Title: ZMO1422, Peptidase M16 domain protein, Zymomonas mobilis

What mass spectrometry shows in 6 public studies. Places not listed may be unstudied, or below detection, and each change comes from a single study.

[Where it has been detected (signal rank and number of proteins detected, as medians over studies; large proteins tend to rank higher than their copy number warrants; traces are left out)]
- cultured cells  no. 130 of 1500 (6 studies, 44 to 340)

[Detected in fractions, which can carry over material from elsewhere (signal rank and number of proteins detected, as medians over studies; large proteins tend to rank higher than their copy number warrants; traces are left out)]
- cultured cells, culture medium  no. 64 of 1200 (1 study)

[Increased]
- cell pellets of Zymomonas mobilis ZM4 expressing Caulobacter crescentus glycosyl hydrolase GH3 | cellobiose-adapted growth vs glucose growth | 1.6x (n=3)
- Zymomonas mobilis ZM4 cells grown in minimal medium with glucose vs Zymomonas mobilis ZM4 cells grown in rich medium with glucose | minimal vs rich medium, anaerobic, growth phase | 2x (n=3)
- Zymomonas mobilis ZM4 cells grown in minimal medium with glucose vs Zymomonas mobilis ZM4 cells grown in rich medium with glucose | minimal vs rich medium, anaerobic, stationary phase | 2.1x (n=3)
- Zymomonas mobilis ZM4 cultures grown anaerobically | 0.3 M ethanol vs untreated minimal medium | 1.9x (n=3)
- Zymomonas mobilis ZM4 cultures grown anaerobically | 0.6 M ethanol vs untreated minimal medium | 1.7x (n=3)

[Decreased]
- extracellular fraction (culture supernatant) of Zymomonas mobilis ZM4 expressing Caulobacter crescentus glycosyl hydrolase GH3 | cellobiose-adapted growth vs glucose growth | 2.1x (n=3)
- Zymomonas mobilis ZM4 cultures grown anaerobically | 50% hydrolysate vs minimal medium | 1.6x (n=3)
- Zymomonas mobilis ZM4 cultures grown anaerobically | 100% hydrolysate vs minimal medium | 2.8x (n=3)
- Zymomonas mobilis ZM4 cultures grown anaerobically | 0.15 M isobutanol vs untreated minimal medium | 1.5x (n=4)